## Homo sapiens GSTM5, Glutathione S-transferase Mu 5 [P46439]

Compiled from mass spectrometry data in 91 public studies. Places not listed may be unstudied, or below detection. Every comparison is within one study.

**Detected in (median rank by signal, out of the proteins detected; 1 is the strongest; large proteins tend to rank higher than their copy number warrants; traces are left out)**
* anterior lens capsule; rank 300 of 5500 (1 study)
* adipose tissue mast cells; rank 260 of 3000 (1 study)
* ovary; rank 270 of 2300 (1 study)
* occipital cortex; rank 390 of 3800 (1 study)
* seminal vesicle; rank 290 of 1800 (1 study)
* brain; rank 460 of 4300 (2 studies, 370 to 560)
* anus; rank 400 of 2600 (1 study)
* temporal lobe; rank 500 of 3800 (1 study)
* medulla oblongata; rank 460 of 2900 (1 study)
* articular chondrocytes; rank 910 of 7200 (1 study)
* frontal cortex; rank 660 of 3700 (5 studies, 520 to 1400)
* prostate; rank 560 of 2500 (1 study)
* retina; rank 870 of 4100 (2 studies, 170 to 1600)
* parietal cortex; rank 900 of 3700 (1 study)
* subcutaneous adipose tissue; rank 1000 of 4800 (2 studies, 420 to 1700)
* substantia nigra; rank 1100 of 5200 (1 study)
* gingival crevicular fluid (Homo sapiens with microbial community); rank 790 of 2500 (1 study)
* middle temporal gyrus; rank 950 of 3200 (1 study)
* appendix; rank 770 of 2000 (1 study)
* thyroid; rank 790 of 2000 (2 studies, 660 to 920)
* decidua; rank 800 of 1900 (1 study)
* skin mast cells; rank 1000 of 2900 (1 study)
* sensorimotor cortex; rank 1200 of 3200 (1 study)
* cerebellum; rank 1300 of 3700 (4 studies, 680 to 2400)
* temporal cortex; rank 1500 of 4800 (2 studies, 860 to 2100)
* white matter; rank 1700 of 5200 (2 studies, 740 to 2600)
* mitral valve; rank 1300 of 3000 (1 study)
* endometrium; rank 1500 of 4000 (1 study)
* tonsil; rank 1100 of 2200 (1 study)
* cerebellar cortex; rank 940 of 1500 (1 study)
* urinary bladder; rank 1400 of 3100 (2 studies, 650 to 2100)
* dentate gyrus; rank 1800 of 4900 (1 study)
* HFFF-TERT fibroblasts; rank 2200 of 7000 (1 study)
* melanoma; rank 1800 of 4800 (1 study)
* chorionic villi; rank 1000 of 1500 (1 study)
* meningioma; rank 1200 of 2100 (1 study)
* olfactory bulb; rank 1500 of 3000 (2 studies, 1500 to 1600)
* dorsolateral prefrontal cortex; rank 1500 of 2800 (1 study)
* HFFF-TERT fibroblasts (Homo sapiens with Vaccinia virus); rank 2500 of 7200 (1 study)
* lymph node; rank 1300 of 2000 (1 study)
* infrarenal aorta; rank 1400 of 2300 (1 study)
* platelets; rank 1800 of 3600 (2 studies, 790 to 2700)
* dental pulp stem cells; rank 2000 of 4400 (1 study)
* testis; rank 1900 of 3900 (2 studies, 1100 to 2800)
* tumor interstitial fluid; rank 1500 of 2200 (1 study)
* skin; rank 2100 of 4500 (4 studies, 1700 to 2800)
* medulloblastoma; rank 2800 of 7200 (1 study)
* adrenal gland; rank 2500 of 5600 (2 studies, 220 to 4800)
* osteoblasts; rank 2900 of 7100 (1 study)
* Purkinje cells; rank 2000 of 3400 (1 study)
* cartilage chondrocytes; rank 2000 of 3100 (1 study)
* cultured adipocytes; rank 2900 of 6000 (1 study)
* temporal artery; rank 2500 of 4200 (1 study)
* Merkel cell carcinoma xenograft tumor (Homo sapiens with Mus musculus); rank 3900 of 11000 (1 study)
* hippocampus; rank 2500 of 4200 (3 studies, 1800 to 3600)
* HFFF-TERT fibroblasts (Homo sapiens with human cytomegalovirus); rank 3300 of 7300 (1 study)
* renal proximal tubular epithelial cells (Homo sapiens with BK polyomavirus); rank 3400 of 7500 (1 study)
* femoral artery; rank 2400 of 3600 (1 study)
* astrocytes (Homo sapiens with Severe acute respiratory syndrome coronavirus 2); rank 3000 of 5600 (1 study)
* renal proximal tubular epithelial cells; rank 3600 of 7500 (1 study)
* cerebral cortex; rank 3300 of 6200 (2 studies, 2400 to 4200)
* brainstem; rank 2700 of 4000 (1 study)
* occipital artery; rank 2900 of 4200 (1 study)
* astrocytes (Homo sapiens with Human immunodeficiency virus 1 with Severe acute respiratory syndrome coronavirus 2); rank 3300 of 5600 (1 study)
* prefrontal cortex; rank 3200 of 5100 (2 studies, 900 to 5500)
* perirhinal cortex; rank 3100 of 4900 (1 study)
* blood platelets; rank 2900 of 4100 (1 study)
* naive pluripotent stem cells; rank 3000 of 4300 (1 study)
* fibroblasts (Homo sapiens with human cytomegalovirus); rank 3900 of 6600 (1 study)
* CA1 region of hippocampus; rank 3600 of 5300 (1 study)
* synovial fibroblasts; rank 3900 of 6000 (1 study)
* osteosarcoma cells; rank 4300 of 7100 (1 study)
* breast tumor; rank 4200 of 6700 (1 study)
* breast; rank 4400 of 7300 (1 study)
* trophectoderm-like cells; rank 4900 of 8600 (1 study)
* synovial membrane; rank 4400 of 7000 (1 study)
* fibroblasts; rank 4400 of 6800 (1 study)
* lung; rank 4100 of 5800 (3 studies, 820 to 5600)
* mobilized peripheral blood CD34+ cells; rank 5500 of 8300 (1 study)

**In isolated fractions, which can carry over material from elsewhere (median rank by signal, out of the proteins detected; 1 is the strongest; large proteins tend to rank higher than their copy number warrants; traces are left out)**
* MRC-5 cells, extracellular vesicles; rank 100 of 830 (1 study)
* retina, extracellular vesicles; rank 240 of 1300 (1 study)
* hippocampus, RIPA buffer extract; rank 740 of 4200 (1 study)

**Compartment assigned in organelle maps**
* cytoplasm; liver

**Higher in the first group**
* SARS-CoV-2 infection vs mock — primary human brain astrocytes cultured from healthy cortical tissue — 2.5x (n=3)
* HIV-1 and SARS-CoV-2 co-infection vs mock — primary human brain astrocytes cultured from healthy cortical tissue — 2.3x (n=3)
* Inflachromene (5 days) vs untreated — proliferative early-passage human IMR90 lung fibroblasts — 1.8x (n=3)
* serum starvation (0.01% FBS, 1 day) vs complete medium — proliferative early-passage human IMR90 lung fibroblasts — 3.7x (n=3)
* aneurysm tissue without thrombus vs control aorta — infrarenal abdominal aorta tissue from human adults — 3.5x (n=5)
* 3T3-L1A-derived extracellular vesicles (2 µg/ml, 48 h) vs untreated — human MCF-7 breast cancer cells — 1.7x (n=9)
* DOT1L inhibitor plus EZH2 inhibitor vs DMSO — human OCI-Ly18 diffuse large B cell lymphoma cells — 2.1x (n=4)
* 500 nM decitabine vs untreated — human SKOV3-IP1 ovarian cancer cells — 5.5x (n=3)
* semantic dementia vs non-demented controls — laser-microdissected grey matter of temporal cortex from human post-mortem brain — 1.7x (n=22)

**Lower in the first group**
* adrenocortical tumour vs normal adrenal tissue — adrenal gland tissue from children — 3.7x (n=32)
* colon tumour vs non-tumour mucosa — extracellular vesicles isolated from the interstitium of human colon tissue — 7x (n=10)
* chronic heat stress 39 °C for 1 day vs 37 °C, wild type — human HEK293T cells — 2.5x (n=3)
* chronic heat stress 39 °C for 1 day vs 37 °C, Hsp90α knockout — human HEK293T cells — 4.9x (n=3)
* chronic heat stress 39 °C for 4 days vs 37 °C, Hsp90α knockout — human HEK293T cells — 2.2x (n=3)
* chronic heat stress 39 °C for 1 day vs 37 °C, Hsp90β knockout — human HEK293T cells — 1.9x (n=3)
* chronic heat stress 39 °C for 4 days vs 37 °C, Hsp90β knockout — human HEK293T cells — 1.9x (n=3)
* MG132 (from 2 h after infection) vs no MG132, in vaccinia virus infection at 12 h — human HFFF-TERT fibroblasts — 1.6x (n=3)
* replicative senescent vs proliferative, both ATP-supplemented — NP-40-insoluble fraction of human IMR90 lung fibroblasts — quantified only in Proliferative ATP (n=4)
* replicative senescent vs proliferative — NP-40-soluble fraction of human IMR90 lung fibroblasts — quantified only in Proliferative (n=4)
* replicative senescence vs proliferative cells — human IMR90 lung fibroblasts — quantified only in Proliferative (n=4)
* replicative senescence vs proliferative — human IMR90 lung fibroblasts — quantified only in Proliferative (n=4)
* iPSC 201B7 vs parental dermal fibroblasts — human induced pluripotent stem cells 201B7 vs human dermal fibroblasts HDF1388 in culture — quantified only in Fibroblasts (n=3)
* lymphocyte-rich hepatocellular carcinoma vs adjacent normal tissue — formalin-fixed paraffin-embedded liver tissue from patients with hepatocellular carcinoma — 8.9x (n=13)
* severe alcohol-related hepatitis vs healthy liver — RIPA-soluble protein fraction of human liver tissue — 8.1x (n=11)
* alcohol-related cirrhosis vs healthy liver — RIPA-soluble protein fraction of human liver tissue — 6.6x (n=11)
* lung tumor vs normal tumor-adjacent tissue — lung tissue of non-small cell lung cancer patients — 1.8x (n=25)
* squamous cell carcinoma vs adenocarcinoma — early-stage non-small cell lung cancer tumours — 1.3x (n=32)
* large cell carcinoma vs adenocarcinoma — early-stage non-small cell lung cancer tumours — 1.5x (n=22)
* large cell neuroendocrine carcinoma vs adenocarcinoma — early-stage non-small cell lung cancer tumours — 1.4x (n=10)

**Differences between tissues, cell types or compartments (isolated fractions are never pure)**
* primary adipocytes vs stromal vascular fraction — Homo sapiens — 2.7x higher (n=7)
* density fraction 8 vs fraction 1 — extracellular vesicles isolated by density gradient from postmortem brain tissue of individuals with Alzheimer's disease — 3.1x lower (n=5)